CSP2, Cold shock domain protein 2 in Oryza sativa [Q84UR8]

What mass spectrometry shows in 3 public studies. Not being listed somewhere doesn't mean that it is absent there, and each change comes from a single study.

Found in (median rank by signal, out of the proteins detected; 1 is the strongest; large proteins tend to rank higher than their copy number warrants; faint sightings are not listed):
shoot (Oryza sativa with Rhizoctonia solani); rank 240 of 4300 (1 study)
shoot; rank 250 of 4300 (1 study)
leaf (Oryza sativa with Schizotetranychus oryzae); rank 230 of 510 (1 study)
leaf; rank 1700 of 3300 (2 studies, 270 to 3100)

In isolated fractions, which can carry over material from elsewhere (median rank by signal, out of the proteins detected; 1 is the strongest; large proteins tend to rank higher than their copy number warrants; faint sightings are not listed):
shoot, extracellular vesicles; rank 710 of 3900 (1 study)
shoot, extracellular vesicles (Oryza sativa with Rhizoctonia solani); rank 730 of 3300 (1 study)